**SEC61B (Protein transport protein Sec61 subunit beta) in Bos taurus**

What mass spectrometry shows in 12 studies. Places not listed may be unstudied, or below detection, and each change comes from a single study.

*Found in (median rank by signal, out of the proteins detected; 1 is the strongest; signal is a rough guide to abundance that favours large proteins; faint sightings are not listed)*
• cumulus cells	rank 200 of 2100 (1 study)
• granulosa cells	rank 380 of 4100 (1 study)
• milk somatic cells	rank 420 of 1500 (1 study)
• oocytes	rank 260 of 560 (1 study)
• testis	rank 780 of 4400 (1 study)
• endometrial epithelial cells	rank 490 of 1700 (1 study)
• blastocyst	rank 630 of 2300 (1 study)
• anterior pituitary	rank 1000 of 3800 (1 study)
• corpus luteum	rank 1100 of 1700 (1 study)
• kidney	rank 3500 of 5200 (1 study)

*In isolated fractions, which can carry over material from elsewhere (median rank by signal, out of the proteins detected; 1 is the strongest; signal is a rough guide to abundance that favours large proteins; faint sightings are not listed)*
• heart, mitochondria	rank 230 of 3500 (1 study)
• rod outer segments, membranes	rank 550 of 2900 (1 study)